Guanosine-3',5'-bis(diphosphate) 3'-pyrophosphohydrolase MESH1 (Mesh1) in Drosophila melanogaster

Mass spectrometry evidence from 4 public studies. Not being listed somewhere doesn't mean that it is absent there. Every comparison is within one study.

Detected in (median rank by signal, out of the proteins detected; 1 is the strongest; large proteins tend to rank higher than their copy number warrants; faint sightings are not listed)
- preblastoderm embryo extract [no. 1500 of 2500 (1 study)]
- S2R+ cells [no. 2900 of 4200 (1 study)]
- prepupa [no. 4300 of 6900 (1 study)]

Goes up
- dissected guts of adult male Drosophila melanogaster; P. entomophila infection (16 h) vs uninfected: 1.9-fold (n=5)